## Heat shock-related 70 kDa protein 2 (Hspa2), Rattus norvegicus

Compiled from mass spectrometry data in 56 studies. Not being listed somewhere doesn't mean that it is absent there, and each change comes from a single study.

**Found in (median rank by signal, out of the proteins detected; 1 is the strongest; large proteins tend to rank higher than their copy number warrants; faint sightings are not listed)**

spermatocytes  rank 1 of 4300 (1 study)
spermatids  rank 1 of 4200 (1 study)
testis  rank 6 of 3000 (4 studies, 1 to 33)
INS-1E cells  rank 33 of 10000 (1 study)
ependymal cells  rank 14 of 1100 (1 study)
PC12 cells  rank 38 of 3600 (3 studies, 15 to 1100)
bone marrow mesenchymal stromal cells  rank 65 of 7300 (1 study)
Sertoli cells  rank 52 of 4400 (1 study)
spinal cord  rank 71 of 6200 (3 studies, 60 to 78)
skeletal muscle  rank 63 of 3400 (1 study)
trigeminal ganglion  rank 140 of 4800 (1 study)
blood  rank 150 of 1400 (1 study)
submandibular gland  rank 600 of 4700 (1 study)
frontal cortex  rank 740 of 5800 (2 studies, 20 to 1500)
neurointermediate lobe of pituitary  rank 830 of 7400 (2 studies, 640 to 1000)
colon  rank 500 of 1800 (1 study)
spleen  rank 630 of 2600 (1 study)
kidney  rank 960 of 5100 (5 studies, 49 to 3800)
oligodendrocyte precursor cells  rank 840 of 3400 (1 study)
cardiomyocytes  rank 930 of 4000 (3 studies, 320 to 970)
cochlea  rank 740 of 2000 (1 study)
primitive heart tube  rank 1400 of 7100 (1 study)
liver  rank 920 of 2700 (4 studies, 360 to 1200)
cultured neuronal cells  rank 1400 of 6300 (1 study)
prostate  rank 1100 of 3900 (1 study)
lateral septum  rank 1300 of 3800 (1 study)
brain  rank 1300 of 3500 (5 studies, 50 to 2300)
hippocampus  rank 1500 of 4600 (8 studies, middle half 1400 to 2000)
urine  rank 1100 of 1900 (1 study)
cerebellar white matter  rank 1900 of 4900 (1 study)
visual cortex  rank 1200 of 1900 (1 study)
medial prefrontal cortex  rank 2000 of 4500 (1 study)
medial amygdala  rank 2100 of 4500 (1 study)
heart primordium  rank 2700 of 7200 (1 study)
neocortex  rank 2100 of 3300 (1 study)
thymus  rank 2500 of 3800 (1 study)
cortical neurons  rank 2900 of 4700 (1 study)
atrial cardiomyocytes  rank 2900 of 4400 (1 study)

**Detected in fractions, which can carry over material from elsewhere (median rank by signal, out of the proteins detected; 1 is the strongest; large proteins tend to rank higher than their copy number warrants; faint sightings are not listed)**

INS-1E cells, cytoplasm  rank 32 of 6800 (1 study)
spermatids, manchette  rank 17 of 1700 (1 study)
INS-1E cells, membranes  rank 78 of 9300 (1 study)
INS-1E cells, nucleus  rank 80 of 9300 (1 study)
liver, microsomes  rank 170 of 5400 (1 study)
frontal cortex, synaptosomes  rank 1600 of 6700 (1 study)

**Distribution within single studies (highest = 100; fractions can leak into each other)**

testis 100, liver 6, spleen 1, heart 1, down to lung 1
testis 100, skeletal muscle 19, kidney 14, lung 12
fractions of INS-1E cells: cytoplasm 100, whole 44, nucleus 38, membranes 22

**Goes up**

hypoxia-ischemia with placebo vs sham surgery [right brain hemisphere of postnatal day 7 Wistar rat pups]: 1.5× (n=12)
bile acid diet (1% w/w, 10 days) vs control diet [colonic epithelial cells isolated from male Wistar Munich rats]: 1.4× (n=5)
NHE6 knockout vs wild type [hippocampus of young (1.5-month-old) male rats]: 1.4× (n=7)
NHE6 knockout vs wild type [hippocampus of 8.5-month-old male rats]: 1.3× (n=7)
6 days of differentiation vs undifferentiated [primary oligodendrocyte precursor cells from neonatal rat cortex, differentiated in culture]: 3.1× (n=2)
ATG5 knockout vs wild type [rat PC12 cells (total cell lysate)]: 1.6× (n=3)

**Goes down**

TNBS-induced ulcerative colitis vs untreated control [colon tissue of rats]: 1.7× (n=3)

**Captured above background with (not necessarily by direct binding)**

PDE3A1-mCherry pull-down vs mCherry alone [RFP-Trap pull-downs from neonatal rat ventricular myocytes]: quantified only in PDE3A1 bait (n=3)

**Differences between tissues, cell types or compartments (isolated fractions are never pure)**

cytoplasm vs total lysate [Rattus norvegicus INS-1E cells]: 1.6× higher (n=3)
membrane fraction vs total lysate [Rattus norvegicus INS-1E cells]: 2.4× lower (n=3)
liver vs brain [Rattus norvegicus]: 5.5× higher (n=8, technical repeats)
testis vs liver, both fresh frozen [Rattus norvegicus]: 40× higher (n=4)
testis vs kidney [Rattus norvegicus]: 7.3× higher (n=4)